== V5IFC3, Putative microtubule associated complex, Ixodes ricinus ==

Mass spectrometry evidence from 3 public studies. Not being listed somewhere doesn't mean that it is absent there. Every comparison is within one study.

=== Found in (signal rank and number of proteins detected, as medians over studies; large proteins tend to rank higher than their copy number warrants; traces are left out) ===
eggs  #32 of 210 (1 study)
midgut  #340 of 800 (1 study)

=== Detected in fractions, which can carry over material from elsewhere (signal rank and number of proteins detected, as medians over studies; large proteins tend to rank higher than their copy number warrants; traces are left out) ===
hemolymph plasma, blood plasma  #79 of 310 (1 study)